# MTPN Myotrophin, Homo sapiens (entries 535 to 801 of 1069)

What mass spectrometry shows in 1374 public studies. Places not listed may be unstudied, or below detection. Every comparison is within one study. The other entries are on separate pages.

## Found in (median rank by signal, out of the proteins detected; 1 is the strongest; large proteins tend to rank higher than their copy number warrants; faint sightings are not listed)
induced regulatory T cells [#1100 of 3500 (1 study)]
intestinal organoid monolayers (Homo sapiens with microbial community) [#1500 of 6300 (1 study)]
lymph node perfusate [#740 of 1500 (1 study)]
tumor [#1500 of 6200 (1 study)]
cancer-associated fibroblasts [#1600 of 6700 (2 studies, 1400 to 1800)]
diffuse intrinsic pontine glioma cells [#1100 of 3300 (1 study)]
UPMM2 cells [#1100 of 3000 (1 study)]
pancreatic stellate cells [#990 of 2600 (2 studies, 230 to 1800)]
coronary artery [#580 of 880 (1 study)]
stem cell-derived cerebral organoids [#1500 of 5600 (1 study)]
thrombus [#940 of 2300 (1 study)]
CuFi-5 cells [#1200 of 3700 (1 study)]
HFFF-TERT fibroblasts (Homo sapiens with Vaccinia virus) [#1600 of 6900 (2 studies)]
colon submucosa/wall [#1100 of 3000 (1 study)]
DKFZ-BT66 cells [#1500 of 5700 (1 study)]
colon organoids [#1400 of 4800 (2 studies, 1300 to 1400)]
fibroblasts [#1500 of 5700 (6 studies, 1100 to 3200)]
glioblastoma stem cells [#1200 of 3400 (1 study)]
MOLT-4 cells [#1500 of 5600 (2 studies, 440 to 2500)]
skull [#1400 of 5100 (1 study)]
Caco-2 cells [#1400 of 4900 (6 studies, 550 to 2000)]
MDA-MB-231-LM2 cells [#1500 of 5600 (1 study)]
pelvis [#1500 of 5400 (1 study)]
middle temporal gyrus [#1100 of 3200 (1 study)]
BT-549 cells [#1700 of 7000 (3 studies, 700 to 2600)]
HaCaT cells [#1100 of 3200 (8 studies, middle half 610 to 1200)]
Tig120 fibroblasts [#1200 of 3500 (1 study)]
meninges [#990 of 2400 (1 study)]
colon goblet cells [#1700 of 6800 (1 study)]
AC16 cells [#1600 of 6500 (2 studies, 840 to 2400)]
SK-MEL-147 cells [#1800 of 8000 (1 study)]
lung adenocarcinoma cells [#1700 of 7100 (2 studies, 1100 to 2400)]
ascending colon [#980 of 2300 (1 study)]
293T cells [#1500 of 5400 (2 studies, 540 to 2500)]
pancreatic ductal adenocarcinoma cells [#780 of 1400 (1 study)]
oocytes [#900 of 1900 (1 study)]
SNU-387 cells [#1600 of 6300 (2 studies, 310 to 3000)]
lung [#1200 of 3400 (9 studies, middle half 680 to 1400)]
olfactory mucosa [#1200 of 3300 (1 study)]
lymphoblastoid cells [#1200 of 3600 (2 studies, 1000 to 1500)]
HFF-1 cells (Homo sapiens with Human betaherpesvirus 5) [#1500 of 5100 (1 study)]
saliva (microbial community with Homo sapiens) [#700 of 1100 (1 study)]
T2 cells [#1400 of 4700 (1 study)]
adipose tissue mast cells [#1100 of 3000 (1 study)]
activated CD4+ T cells [#1200 of 3400 (1 study)]
PC-3 and PC-3M cells [#1100 of 2600 (1 study)]
midbrain organoids [#1000 of 2500 (1 study)]
HFFF-TERT fibroblasts [#1800 of 6900 (2 studies, 1500 to 2000)]
HAP1 cells [#1800 of 7000 (11 studies, middle half 1100 to 2500)]
A431 cells [#1700 of 6200 (4 studies, 370 to 4900)]
HepAD38 cells [#1400 of 4400 (1 study)]
iPSC-derived neuronal cells [#1900 of 7600 (1 study)]
iPSC-derived retinal pigment epithelium [#1900 of 7600 (1 study)]
OE33 cells [#1500 of 4600 (2 studies, 290 to 2600)]
acute myeloid leukemia cells [#1400 of 4300 (1 study)]
MDA-MB-231 cells [#1400 of 4200 (37 studies, middle half 650 to 2300)]
dorsolateral prefrontal cortex [#1200 of 2800 (1 study)]
pancreatic duct-like organoids [#1600 of 5000 (2 studies, 1300 to 1800)]
induced pluripotent stem cells [#1800 of 6400 (16 studies, middle half 1100 to 3100)]
retina [#1400 of 4100 (2 studies, 300 to 2500)]
SQ20B cells [#1300 of 3200 (1 study)]
kidney [#1200 of 3000 (5 studies, 860 to 1700)]
kidney tubulointerstitium [#1800 of 6800 (1 study)]
sensorimotor cortex [#1300 of 3200 (1 study)]
pancreas [#1800 of 6200 (3 studies, 1100 to 3000)]
urothelial tumoroids [#1400 of 3800 (1 study)]
lung tumor [#1500 of 4700 (5 studies, 740 to 1900)]
H1944 cells [#1200 of 2700 (1 study)]
A549 cells (Homo sapiens with Human adenovirus C serotype 5) [#1700 of 5600 (1 study)]
white blood cells [#1000 of 2100 (2 studies, 100 to 2000)]
gastric cancer cell lines [#1900 of 7500 (1 study)]
OE19 cells [#1300 of 3200 (1 study)]
H1688 cells [#1100 of 2200 (1 study)]
type 1 skeletal muscle fibers [#980 of 1900 (1 study)]
synovial membrane [#1900 of 7000 (1 study)]
epiretinal membrane [#770 of 1200 (1 study)]
BT-20 cells [#1800 of 6000 (2 studies, 610 to 2900)]
bone marrow reticulocytes [#950 of 1700 (1 study)]
pancreatic stroma [#1000 of 2000 (1 study)]
Calu-3 cells (Homo sapiens with Severe acute respiratory syndrome coronavirus 2) [#2000 of 7400 (4 studies, 980 to 2200)]
VCaP cells [#1800 of 6300 (2 studies, 1300 to 2300)]
SW1463 cells [#2100 of 8600 (1 study)]
placental villi [#1300 of 3200 (1 study)]
92-1 cells [#1200 of 2900 (1 study)]
blood neutrophils [#1400 of 3500 (10 studies, middle half 780 to 1700)]
hepatocyte spheroids [#1300 of 3200 (3 studies, 1200 to 1600)]
mitral valve [#1300 of 3000 (1 study)]
Expi293F cells [#1400 of 3400 (1 study)]
Ewing sarcoma xenograft tumors (Homo sapiens with Mus musculus) [#1700 of 5600 (1 study)]
adipocytes [#1400 of 3700 (2 studies, 1100 to 1800)]
kidney organoids [#1500 of 3800 (2 studies, 160 to 2800)]
olfactory bulb [#1300 of 3000 (2 studies, 1100 to 1500)]
ovarian clear cell carcinoma cells [#1900 of 6100 (1 study)]
cortical organoids [#1700 of 4800 (5 studies, 410 to 2300)]
HGEK-16 gingival keratinocytes (Homo sapiens with Aggregatibacter aphrophilus) [#1400 of 3300 (1 study)]
HGEK-16 gingival keratinocytes (Homo sapiens with Aggregatibacter actinomycetemcomitans) [#1400 of 3300 (1 study)]
type 2 skeletal muscle fibers [#1000 of 1900 (1 study)]
placental villi (Homo sapiens with Zika virus) [#1400 of 3200 (1 study)]
sputum [#1000 of 1800 (2 studies, 430 to 1600)]
UPMD2 cells [#1400 of 3200 (1 study)]
MAST109 cells [#2300 of 8700 (1 study)]
premotor cortex [#1500 of 3700 (1 study)]
trigeminal ganglion [#1200 of 2300 (1 study)]
kidney cortex [#1900 of 6200 (1 study)]
HaCaT cells (Homo sapiens with Human alphaherpesvirus 1) [#1800 of 5800 (1 study)]
liver sinusoidal endothelial cells [#2000 of 6800 (1 study)]
intermediate monocytes [#1600 of 4100 (1 study)]
appendix [#1100 of 2000 (1 study)]
liver [#1700 of 4900 (14 studies, middle half 1400 to 2000)]
hippocampal graft (Homo sapiens with Mus musculus) [#2200 of 7600 (1 study)]
exocrine pancreas parenchyma [#1200 of 2500 (1 study)]
skeletal muscle [#1200 of 2200 (11 studies, middle half 800 to 1400)]
transplanted colon organoids [#1700 of 4700 (1 study)]
podocytes [#1200 of 2400 (1 study)]
1BR3-hTERT cells [#2200 of 7400 (1 study)]
pericytes [#2000 of 6500 (1 study)]
GP2d cells [#2000 of 6200 (1 study)]
hESC-derived organoids [#2100 of 7200 (1 study)]
enteroids [#2000 of 6300 (1 study)]
heart [#1200 of 2400 (4 studies, 1000 to 2200)]
KCNR cells [#2400 of 8700 (1 study)]
cervical squamous cell carcinoma cells [#2000 of 6300 (1 study)]
ovarian carcinoma [#1700 of 4400 (1 study)]
CHLA-266 cells [#1300 of 2700 (1 study)]
MRC-5 cells (Homo sapiens with Simian adenovirus Y25 with Severe acute respiratory syndrome coronavirus 2) [#2000 of 5900 (1 study)]
skeletal muscle fibers [#1200 of 2200 (1 study)]
placenta [#1000 of 1600 (3 studies, 760 to 1100)]
NCI-H1975 cells [#1900 of 5500 (2 studies, 1600 to 2300)]
OECM-1 cells [#2100 of 6700 (1 study)]
NCI-H838 cells [#1500 of 3100 (1 study)]
myocardium [#1400 of 2800 (1 study)]
HGEK-16 gingival keratinocytes [#1500 of 3100 (1 study)]
Huh7 cells (Homo sapiens with Severe acute respiratory syndrome coronavirus 2) [#2000 of 5900 (2 studies, 850 to 3200)]
muscle-tendon tissue [#1400 of 3000 (1 study)]
Calu-3 cells [#2300 of 7400 (2 studies, 1000 to 3500)]
carotid artery [#1200 of 2200 (1 study)]
Caco-2 cells (Homo sapiens with Severe acute respiratory syndrome coronavirus 2) [#1900 of 5100 (4 studies, 700 to 2400)]
urine [#1300 of 2200 (3 studies, 970 to 1300)]
ERα-CALUX cells [#1800 of 4700 (1 study)]
RC-K8 cells [#2400 of 7800 (1 study)]
MRC-5 cells [#1800 of 4700 (2 studies, 1600 to 2000)]
rectal cancer [#1700 of 4000 (1 study)]
urothelial tumor cells [#1600 of 3700 (1 study)]
JSQ-3 cells [#1500 of 3300 (1 study)]
iPSC-derived macrophages [#1800 of 4500 (4 studies, 1100 to 2800)]
A673 cells [#2200 of 6300 (1 study)]
NB1 cells [#2500 of 8300 (2 studies, 1100 to 3900)]
temporal cortex [#1900 of 4800 (2 studies, 1300 to 2500)]
C3A cells [#1600 of 3400 (1 study)]
Burkitt lymphoma tumor [#1900 of 4900 (1 study)]
pancreatic islets [#1900 of 4700 (3 studies, 790 to 3200)]
dentate gyrus [#1900 of 4900 (1 study)]
oral squamous cell carcinoma tissue [#1100 of 1700 (1 study)]
epithelium overlying fibroblastic foci [#1400 of 2500 (1 study)]
cultured breast cell line [#2300 of 6900 (1 study)]
hepatocytes [#1800 of 4100 (7 studies, 1100 to 3000)]
honeycomb cyst airway [#1700 of 3500 (1 study)]
EGI-1 cells [#2200 of 5800 (1 study)]
SF188 cells [#1500 of 2800 (1 study)]
stratum corneum [#1700 of 3500 (1 study)]
AsPC-1 cells [#1800 of 4000 (3 studies, 920 to 2000)]
embryonic stem cells [#2500 of 7200 (5 studies, 190 to 2900)]
LS174T cells [#2000 of 4700 (2 studies, 820 to 3200)]
hepatic stellate cells [#2300 of 6400 (1 study)]
Ishikawa cells [#2100 of 5400 (2 studies, 700 to 3600)]
pheochromocytoma cells [#1800 of 3600 (1 study)]
induced neurons [#2200 of 5900 (5 studies, 870 to 2400)]
air-liquid interface bronchial epithelial cultures (Homo sapiens with Rhinovirus C) [#1300 of 1900 (1 study)]
COR-L24 cells [#2700 of 8500 (1 study)]
MCF7-TR cells [#1700 of 3100 (1 study)]
T-REx-293 cells [#2500 of 7100 (2 studies, 1900 to 3100)]
293T cells (Homo sapiens with Severe acute respiratory syndrome coronavirus 2) [#2600 of 7600 (1 study)]
SCC61 cells [#1700 of 3300 (1 study)]
JHOC-5 cells [#2500 of 6900 (2 studies, 950 to 4000)]
H1792 cells [#1600 of 2900 (1 study)]
SiHa cells (Homo sapiens with Human papillomavirus type 16) [#1900 of 3900 (1 study)]
RERF-LC-KJ cells [#1700 of 3300 (1 study)]
UMRC-2 cells [#1500 of 2400 (1 study)]
HSMM-C3 cells [#2000 of 4100 (1 study)]
HGEK-16 gingival keratinocytes (Homo sapiens with Aggregatibacter aphrophilus with Aggregatibacter actinomycetemcomitans) [#1800 of 3300 (1 study)]
OMM2.3 cells [#1800 of 3300 (1 study)]
retinal pigment epithelium [#2600 of 7100 (1 study)]
carotid atherosclerotic plaque [#1700 of 3000 (2 studies, 670 to 2700)]
dental plaque (microbial community with Homo sapiens) [#1500 of 2500 (1 study)]
BLM cells [#2700 of 7700 (1 study)]
BE(2)-C cells [#2300 of 5400 (2 studies, 180 to 4400)]
PEO1 cells [#2500 of 6300 (1 study)]
Mast97 cells [#2900 of 8700 (1 study)]
small airway [#1600 of 2600 (1 study)]
TEX cells [#2600 of 6800 (1 study)]
liver spheroids [#2400 of 5900 (1 study)]
exocrine pancreas [#2400 of 5800 (2 studies, 1300 to 3500)]
low-grade serous ovarian cancer cells [#1800 of 3400 (1 study)]
ABC-1 cells [#1800 of 3300 (1 study)]
iris [#1700 of 2800 (1 study)]
HFFF-TERT fibroblasts (Homo sapiens with Human betaherpesvirus 5) [#2700 of 7000 (2 studies, 1500 to 3900)]
urothelial cells [#2800 of 7500 (1 study)]
endothelial cells [#2200 of 4300 (1 study)]
iPS cells [#2200 of 4300 (3 studies, 1400 to 2200)]
skull bone marrow [#2200 of 4300 (1 study)]
renal proximal tubular epithelial cells [#2900 of 7500 (1 study)]
MEG-01 cells [#2800 of 7300 (2 studies, 1300 to 4400)]
craniopharyngioma [#2000 of 3600 (1 study)]
fibroblasts (Homo sapiens with Human betaherpesvirus 5) [#2800 of 6900 (1 study)]
urothelial cells (Homo sapiens with BK polyomavirus) [#2900 of 7500 (1 study)]
NCI-H660 cells [#3300 of 9500 (1 study)]
TIG-3 cells [#2800 of 6700 (1 study)]
SCaBER cells [#2500 of 5400 (1 study)]
intestinal epithelial cell monolayers [#2500 of 5500 (1 study)]
AML cells [#2700 of 6000 (3 studies, 260 to 4000)]
astrocytes [#2400 of 4800 (2 studies, 1300 to 3500)]
renal proximal tubular epithelial cells (Homo sapiens with BK polyomavirus) [#3000 of 7500 (1 study)]
Merkel cell carcinoma xenograft tumor (Homo sapiens with Mus musculus) [#3700 of 11000 (1 study)]
HSC-6 cells [#2000 of 3200 (1 study)]
A549 cells (Homo sapiens with Simian adenovirus Y25 with Severe acute respiratory syndrome coronavirus 2) [#2900 of 6400 (1 study)]
embryoid bodies [#3000 of 7200 (1 study)]
trophoblast stem cells [#2600 of 5200 (2 studies, 1900 to 3300)]
naive pluripotent stem cells [#2400 of 4300 (1 study)]
RH36 cells [#2400 of 4300 (1 study)]
ARPE-19 cells [#3000 of 6600 (2 studies, 2600 to 3300)]
TT cells [#3300 of 8100 (1 study)]
colorectal adenoma [#2700 of 5200 (2 studies, 1900 to 3400)]
pleura [#2800 of 5500 (1 study)]
neural stem cells [#3400 of 8400 (2 studies, 1000 to 5800)]
stem cell-derived cardiomyocyte aggregates [#2400 of 4000 (1 study)]
mammary epithelial and breast cancer cell lines [#2500 of 4300 (1 study)]
HCCLM3 cells [#3000 of 5800 (1 study)]
KBM-7 cells [#3400 of 7500 (1 study)]
pelvis bone marrow [#2900 of 5500 (1 study)]
OV231 cells [#3400 of 7200 (1 study)]
VL-17A cells [#3200 of 6100 (1 study)]
Hs 578T cells [#3100 of 5600 (2 studies, 2700 to 3500)]
JJN-3 cells [#3800 of 8400 (1 study)]
valve interstitial cells [#3600 of 7600 (1 study)]
metastatic pancreatic ductal adenocarcinoma tumor [#3500 of 7000 (1 study)]
Huh7 cells (Homo sapiens with SARS coronavirus) [#3400 of 6500 (1 study)]
LS1034 cells [#3800 of 7900 (1 study)]
vertebra bone marrow [#3200 of 5400 (1 study)]
NCI-H292 cells [#3300 of 6000 (1 study)]
NCI-H929 cells [#4000 of 8500 (1 study)]
induced hepatocytes [#3300 of 5900 (1 study)]
skin tumor [#3500 of 6500 (1 study)]
N/TERT-1 keratinocytes [#3700 of 6900 (1 study)]
Huh7 cells (Homo sapiens with MERS coronavirus) [#3700 of 6900 (1 study)]
proximal tubular epithelial cells [#3600 of 6400 (1 study)]
primary hepatocytes [#3200 of 4900 (3 studies, 780 to 3300)]
SNU-423 cells [#3700 of 6600 (1 study)]
nasal epithelium ALI culture (Homo sapiens with Severe acute respiratory syndrome coronavirus 2) [#3000 of 4300 (1 study)]
Hep3B2.1-7 cells [#3700 of 6600 (1 study)]
NCI-H1568 cells [#4100 of 7200 (1 study)]
astrocytes (Homo sapiens with Severe acute respiratory syndrome coronavirus 2) [#3600 of 5600 (1 study)]
THP-1 macrophages (Homo sapiens with Vaccinia virus) [#4200 of 7200 (1 study)]
D283 Med cells [#5000 of 9600 (1 study)]
prostate cancer organoids [#4700 of 7100 (1 study)]
SU.86.86 cells [#4900 of 7900 (1 study)]
LM2 cells [#4700 of 7100 (1 study)]
QBI-293 cells [#4800 of 7000 (1 study)]
KYSE-270 cells [#5700 of 8300 (1 study)]

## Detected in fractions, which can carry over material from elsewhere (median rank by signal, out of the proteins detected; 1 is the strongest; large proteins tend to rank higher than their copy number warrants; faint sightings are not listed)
MDS-L cells, nucleus [#89 of 2400 (1 study)]
iPSC-derived astrocytes, culture medium [#130 of 3100 (1 study)]
pancreatic ductal adenocarcinoma cells, secretome [#210 of 3100 (1 study)]
THP-1 cells, culture medium [#160 of 2000 (1 study)]
breast cancer cell lines, culture medium [#160 of 1500 (1 study)]
HEK293 cells, cytosol [#250 of 3500 (1 study)]
hippocampus, lysis buffer extract [#290 of 4300 (1 study)]
HEK293F cells, cytosol [#240 of 2900 (1 study)]
IMR-90 cells, soluble fraction [#390 of 7100 (1 study)]